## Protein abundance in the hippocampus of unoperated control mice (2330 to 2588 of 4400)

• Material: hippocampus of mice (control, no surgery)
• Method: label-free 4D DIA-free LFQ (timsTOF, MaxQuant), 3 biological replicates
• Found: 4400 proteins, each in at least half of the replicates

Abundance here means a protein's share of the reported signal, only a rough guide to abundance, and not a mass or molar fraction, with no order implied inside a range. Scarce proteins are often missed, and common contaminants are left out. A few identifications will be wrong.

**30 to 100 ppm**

| gene | protein name |
| --- | --- |
| Abcb1a | ATP-dependent translocase ABCB1 |
| Abracl | Costars family protein ABRACL |
| Acin1 | Apoptotic chromatin condensation inducer in the nucleus |
| Aimp2 | Aminoacyl tRNA synthase complex-interacting multifunctional protein 2 |
| Anxa3 | Annexin A3 |
| Ap3m1 | AP-3 complex subunit mu-1 |
| Aplp2 | Amyloid beta precursor like protein 2 |
| Apool | MICOS complex subunit Mic27 |
| Aprt | Adenine phosphoribosyltransferase |
| Arf4 | ADP-ribosylation factor 4 |
| Arih1 | E3 ubiquitin-protein ligase ARIH1 |
| Armc8 | Armadillo repeat-containing protein 8 |
| Atat1 | Alpha-tubulin N-acetyltransferase 1 |
| Ate1 | Arginyl-tRNA--protein transferase 1 |
| Atg4b | Cysteine protease ATG4B |
| Atp2c1 | Calcium-transporting ATPase type 2C member 1 |
| Atxn2l | Ataxin-2-like protein |
| Bola2 | BolA-like protein 2 |
| Brinp1 | BMP/retinoic acid-inducible neural-specific protein 1 |
| Cacnb3 | Voltage-dependent L-type calcium channel subunit beta-3 |
| Cad | Multifunctional protein CAD |
| Calcoco1 | Calcium-binding and coiled-coil domain-containing protein 1 |
| Camsap1 | Calmodulin-regulated spectrin-associated protein 1 |
| Capn1 | Calpain-1 catalytic subunit |
| Carhsp1 | Calcium-regulated heat stable protein 1 |
| Cavin1 | Caveolae-associated protein 1 |
| Cbs | Cystathionine beta-synthase |
| Ccdc136 | Coiled-coil domain-containing protein 136 |
| Ccdc22 | Coiled-coil domain-containing protein 22 |
| Cdc5l | Cell division cycle 5-like protein |
| Chmp6 | Charged multivesicular body protein 6 |
| Clmn | Calmin |
| Cnr1 | Cannabinoid receptor 1 |
| Copz1 | Coatomer subunit zeta-1 |
| Cpne5 | Copine-5 |
| Cpt1c | Palmitoyl thioesterase CPT1C |
| Cryl1 | Lambda-crystallin homolog |
| Cryzl1 | Quinone oxidoreductase-like protein 1 |
| Czib | CXXC motif containing zinc binding protein |
| Dcaf7 | DDB1- and CUL4-associated factor 7 |
| Dcakd | Dephospho-CoA kinase domain-containing protein |
| Dctn6 | Dynactin subunit 6 |
| Ddc | Aromatic-L-amino-acid decarboxylase |
| Ddx19a | ATP-dependent RNA helicase DDX19A |
| Dhodh | Dihydroorotate dehydrogenase (quinone), mitochondrial |
| Diaph1 | Protein diaphanous homolog 1 |
| Diaph2 | Protein diaphanous homolog 2 |
| Dmd | Dystrophin |
| Dmwd | Dystrophia myotonica WD repeat-containing protein |
| Dock10 | Dedicator of cytokinesis protein 10 |
| Eif3j1/Eif3j2 | Eukaryotic translation initiation factor 3 subunit J-A |
| Eif4e | Eukaryotic translation initiation factor 4E |
| Esyt2 | Extended synaptotagmin-2 |
| Fam114a2 | Protein FAM114A2 |
| Fmnl1 | Formin-like protein 1 |
| Fxr1 | RNA-binding protein FXR1 |
| Ggct | Gamma-glutamylcyclotransferase |
| Gng10 | Guanine nucleotide-binding protein G(I)/G(S)/G(O) subunit gamma-10 |
| Gng13 | Guanine nucleotide-binding protein G(I)/G(S)/G(O) subunit gamma-13 |
| Grcc10 | Protein C10 |
| Gtf2i | General transcription factor II-I |
| Gtpbp1 | GTP-binding protein 1 |
| Hdac11 | Histone deacetylase 11 |
| Hpx | Hemopexin |
| Hspbp1 | Hsp70-binding protein 1 |
| Htra2 | Serine protease HTRA2, mitochondrial |
| Ilk | Scaffold protein ILK |
| Ist1 | IST1 homolog |
| Itgb1 | Integrin beta-1 |
| Kpna4 | Importin subunit alpha-3 |
| Letmd1 | LETM1 domain-containing protein 1 |
| Lgi3 | Leucine-rich repeat LGI family member 3 |
| Lin7b | Protein lin-7 homolog B |
| Lsm12 | Protein LSM12 |
| Lsm14a | Protein LSM14 homolog A |
| Macrod1 | ADP-ribose glycohydrolase MACROD1 |
| Mark3 | MAP/microtubule affinity-regulating kinase 3 |
| Mast1 | Microtubule-associated serine/threonine-protein kinase 1 |
| Mat2b | Methionine adenosyltransferase 2 subunit beta |
| Mblac2 | Acyl-coenzyme A thioesterase MBLAC2 |
| Mcat | Malonyl-CoA-acyl carrier protein transacylase, mitochondrial |
| Mprip | Myosin phosphatase Rho-interacting protein |
| Mrpl12 | Large ribosomal subunit protein bL12m |
| Mrtfb | Myocardin-related transcription factor B |
| Msra | Mitochondrial peptide methionine sulfoxide reductase |
| Mtap | S-methyl-5'-thioadenosine phosphorylase |
| Mydgf | Myeloid-derived growth factor |
| Naa15 | N-alpha-acetyltransferase 15, NatA auxiliary subunit |
| Ncln | BOS complex subunit NCLN |
| Ndufaf4 | NADH dehydrogenase [ubiquinone] 1 alpha subcomplex assembly factor 4 |
| Nit2 | Omega-amidase NIT2 |
| Nploc4 | Nuclear protein localization protein 4 homolog |
| Nsmf | NMDA receptor synaptonuclear signaling and neuronal migration factor |
| Nudt2 | Bis(5'-nucleosyl)-tetraphosphatase [asymmetrical] |
| Paip1 | Polyadenylate-binding protein-interacting protein 1 |
| Pam | Peptidyl-glycine alpha-amidating monooxygenase |
| Pcnp | PEST proteolytic signal-containing nuclear protein |
| Pcyox1l | Prenylcysteine oxidase 1-like |
| Pdlim5 | PDZ and LIM domain protein 5 |
| Phaf1 | Phagosome assembly factor 1 |
| Pithd1 | PITH domain-containing protein 1 |
| Pitpnb | Phosphatidylinositol transfer protein beta isoform |
| Plxnb2 | Plexin-B2 |
| Ppif | Peptidyl-prolyl cis-trans isomerase F, mitochondrial |
| Ppp1r12c | Protein phosphatase 1 regulatory subunit 12C |
| Ppp1r14a | Protein phosphatase 1 regulatory subunit 14A |
| Ppp2r5c | Serine/threonine-protein phosphatase 2A 56 kDa regulatory subunit gamma isoform |
| Ptrh2 | Peptidyl-tRNA hydrolase 2, mitochondrial |
| Rab39b | Ras-related protein Rab-39B |
| Rabif | Guanine nucleotide exchange factor MSS4 |
| Ralgapa1 | Ral GTPase-activating protein subunit alpha-1 |
| Ranbp2 | E3 SUMO-protein ligase RanBP2 |
| Ranbp3 | Ran-binding protein 3 |
| Rbfox1 | RNA binding protein fox-1 homolog 1 |
| Reps1 | RalBP1-associated Eps domain-containing protein 1 |
| Rgs6 | Regulator of G-protein signaling 6 |
| Sar1b | Small COPII coat GTPase SAR1B |
| Scn1b | Sodium channel regulatory subunit beta-1 |
| Sema7a | Semaphorin-7A |
| Serpina1c/Serpina1a | Alpha-1-antitrypsin 1-3 |
| Sf3a3 | Splicing factor 3A subunit 3 |
| Sgsm1 | Small G protein signaling modulator 1 |
| Shmt2 | Serine hydroxymethyltransferase, mitochondrial |
| Slc27a1 | Long-chain fatty acid transport protein 1 |
| Slc2a13 | Proton myo-inositol cotransporter |
| Slc39a10 | Zinc transporter ZIP10 |
| Slc39a12 | Zinc transporter ZIP12 |
| Slc4a8 | Electroneutral sodium bicarbonate exchanger 1 |
| Smpd3 | Sphingomyelin phosphodiesterase 3 |
| Snrpb2 | U2 small nuclear ribonucleoprotein B'' |
| Snrpd1 | Small nuclear ribonucleoprotein Sm D1 |
| Snta1 | Alpha-1-syntrophin |
| Snx3 | Sorting nexin-3 |
| Sort1 | Sortilin |
| Srp54 | Signal recognition particle subunit SRP54 |
| Srsf3 | Serine/arginine-rich splicing factor 3 |
| Stim1 | Stromal interaction molecule 1 |
| Strip1 | Striatin-interacting protein 1 |
| Stxbp6 | Syntaxin-binding protein 6 |
| Synj2bp | Synaptojanin-2-binding protein |
| Sypl1 | Synaptophysin-like protein 1 |
| Tgm2 | Protein-glutamine gamma-glutamyltransferase 2 |
| Thrap3 | Thyroid hormone receptor-associated protein 3 |
| Tigar | Fructose-2,6-bisphosphatase TIGAR |
| Timm23 | Mitochondrial import inner membrane translocase subunit Tim23 |
| Tjp2 | Tight junction protein 2 |
| Tmem43 | Transmembrane protein 43 |
| Tp53bp1 | TP53-binding protein 1 |
| Trappc10 | Trafficking protein particle complex subunit 10 |
| Trappc12 | Trafficking protein particle complex subunit 12 |
| Trnt1 | CCA tRNA nucleotidyltransferase 1, mitochondrial |
| Tsc2 | Tuberin |
| Tuba8 | Tubulin alpha-8 chain |
| Txnrd2 | Thioredoxin reductase 2, mitochondrial |
| Uqcc1 | Ubiquinol-cytochrome c reductase complex assembly factor 1 |
| Usp15 | Ubiquitin carboxyl-terminal hydrolase 15 |
| Vps18 | Vacuolar protein sorting-associated protein 18 homolog |
| Wrn | Bifunctional 3'-5' exonuclease/ATP-dependent helicase WRN |
| Zyg11b | Protein zyg-11 homolog B |

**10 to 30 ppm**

| gene | description |
| --- | --- |
| Abcb8 | Mitochondrial potassium channel ATP-binding subunit |
| Abcf2 | ATP-binding cassette sub-family F member 2 |
| Acy1 | Aminoacylase-1 |
| Adcy1 | Adenylate cyclase type 1 |
| Adcy2 | Adenylate cyclase type 2 |
| Aftph | Aftiphilin |
| Agfg2 | Arf-GAP domain and FG repeat-containing protein 2 |
| Agpat4 | 1-acyl-sn-glycerol-3-phosphate acyltransferase delta |
| Anapc2 | Anaphase-promoting complex subunit 2 |
| Ap1s1 | AP-1 complex subunit sigma-1A |
| Apbb1 | Amyloid beta precursor protein binding family B member 1 |
| Arhgap5 | Rho GTPase-activating protein 5 |
| Arhgdib | Rho GDP-dissociation inhibitor 2 |
| Avl9 | Late secretory pathway protein AVL9 homolog |
| Cadps2 | Calcium-dependent secretion activator 2 |
| Cbx5 | Chromobox protein homolog 5 |
| Ccdc93 | Coiled-coil domain-containing protein 93 |
| Celf1 | CUGBP Elav-like family member 1 |
| Chtop | Chromatin target of PRMT1 protein |
| Cmbl | Carboxymethylenebutenolidase homolog |
| Coq5 | 2-methoxy-6-polyprenyl-1,4-benzoquinol methylase, mitochondrial |
| Cpox | Oxygen-dependent coproporphyrinogen-III oxidase, mitochondrial |
| Csnk1g3 | Casein kinase I isoform gamma-3 |
| Ctps1 | CTP synthase 1 |
| Dnajb6 | DnaJ homolog subfamily B member 6 |
| Dock7 | Dedicator of cytokinesis protein 7 |
| Ech1 | Delta(3,5)-Delta(2,4)-dienoyl-CoA isomerase, mitochondrial |
| Eml2 | Echinoderm microtubule-associated protein-like 2 |
| Fabp7 | Fatty acid-binding protein, brain |
| Fam136a | Protein FAM136A |
| Gfus | GDP-L-fucose synthase |
| Gpr37 | Prosaposin receptor GPR37 |
| Gpt | Alanine aminotransferase 1 |
| H2bu2/H2bc26/H2bc21 | H2B.U histone 2 |
| Hdac6 | Protein deacetylase HDAC6 |
| Hdhd3 | Haloacid dehalogenase-like hydrolase domain-containing protein 3 |
| Ica1 | Islet cell autoantigen 1 |
| Inf2 | Inverted formin-2 |
| Inpp5a | Inositol polyphosphate-5-phosphatase A |
| Isca1 | Iron-sulfur cluster assembly 1 homolog, mitochondrial |
| Itm2b | Integral membrane protein 2B |
| Itsn2 | Intersectin-2 |
| Kcnc1 | Voltage-gated potassium channel KCNC1 |
| Kiaa1671 | Uncharacterized protein KIAA1671 |
| Kif27 | Kinesin-like protein KIF27 |
| Kifap3 | Kinesin-associated protein 3 |
| Lamtor3 | Ragulator complex protein LAMTOR3 |
| Lsm4 | U6 snRNA-associated Sm-like protein LSm4 |
| Map2k2 | Dual specificity mitogen-activated protein kinase kinase 2 |
| Mrpl4 | Large ribosomal subunit protein uL4m |
| Mta2 | Metastasis-associated protein MTA2 |
| Mtss2 | Protein MTSS 2 |
| Nrbp2 | Nuclear receptor-binding protein 2 |
| Nudt10/Nudt11 | Diphosphoinositol polyphosphate phosphohydrolase 3-alpha |
| Nudt5 | ADP-sugar pyrophosphatase |
| Osbpl6 | Oxysterol-binding protein-related protein 6 |
| Parp1 | Poly [ADP-ribose] polymerase 1 |
| Pex19 | Peroxisomal biogenesis factor 19 |
| Pfdn2 | Prefoldin subunit 2 |
| Pik3r4 | Phosphoinositide 3-kinase regulatory subunit 4 |
| Pnpt1 | Polyribonucleotide nucleotidyltransferase 1, mitochondrial |
| Prex1 | Phosphatidylinositol 3,4,5-trisphosphate-dependent Rac exchanger 1 protein |
| Prkab2 | 5'-AMP-activated protein kinase subunit beta-2 |
| Prps2 | Ribose-phosphate pyrophosphokinase 2 |
| Prrc2c | Protein PRRC2C |
| Ptpre | Receptor-type tyrosine-protein phosphatase epsilon |
| Rab33b | Ras-related protein Rab-33B |
| Rab4a | Ras-related protein Rab-4A |
| Rab9b | Ras-related protein Rab-9B |
| Ranbp9 | Ran-binding protein 9 |
| Rasgrp1 | RAS guanyl-releasing protein 1 |
| Rasgrp2 | RAS guanyl-releasing protein 2 |
| Reep1 | Receptor expression-enhancing protein 1 |
| Rpl36 | Large ribosomal subunit protein eL36 |
| Rpl36a | Large ribosomal subunit protein eL42 |
| Rps6ka5 | Ribosomal protein S6 kinase alpha-5 |
| Rraga/Rragb | Ras-related GTP-binding protein A |
| Ryr1 | Ryanodine receptor 1 |
| Scg5 | Neuroendocrine protein 7B2 |
| Slc4a3 | Anion exchange protein 3 |
| Smarca4 | SWI/SNF-related matrix-associated actin-dependent regulator of chromatin subfamily A member 4 |
| Smc1a | Structural maintenance of chromosomes protein 1A |
| Snf8 | Vacuolar-sorting protein SNF8 |
| Sorcs2 | VPS10 domain-containing receptor SorCS2 |
| Stk32c | Serine/threonine-protein kinase 32C |
| Sugp2 | SURP and G-patch domain-containing protein 2 |
| Tfam | Transcription factor A, mitochondrial |
| Tial1 | Nucleolysin TIAR |
| Tmem11 | Transmembrane protein 11, mitochondrial |
| Tmem63b | Mechanosensitive cation channel TMEM63B |
| Tmod1 | Tropomodulin-1 |
| Traf3 | TNF receptor-associated factor 3 |
| Trappc1 | Trafficking protein particle complex subunit 1 |
| Ttc9b | Tetratricopeptide repeat protein 9B |
| Txndc17 | Thioredoxin domain-containing protein 17 |
| U2af1 | Splicing factor U2AF 35 kDa subunit |
| Ubl7 | Ubiquitin-like protein 7 |
| Uqcc2 | Ubiquinol-cytochrome c reductase complex assembly factor 2 |
| Usp47 | Ubiquitin carboxyl-terminal hydrolase 47 |
| Ybx1 | Y-box-binding protein 1 |